2-Deoxyglucose

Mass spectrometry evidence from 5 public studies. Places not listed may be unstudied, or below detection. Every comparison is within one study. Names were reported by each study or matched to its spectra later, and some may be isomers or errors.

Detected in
- cultured cells (Escherichia coli)	1 study
- pancreas (Homo sapiens)	1 study
- blood serum (Homo sapiens)	1 study
- urine (Homo sapiens)	1 study
- cecal contents (Mus musculus with Anaerostipes sp.)	1 study
- cecal contents (Mus musculus with Citrobacter portucalensis)	1 study
- feces (Mus musculus with Anaerostipes sp.)	1 study
- feces (Mus musculus with Citrobacter portucalensis)	1 study
- urine (Mus musculus with Bacteroides thetaiotaomicron)	1 study
- urine (Mus musculus with Clostridium sporogenes)	1 study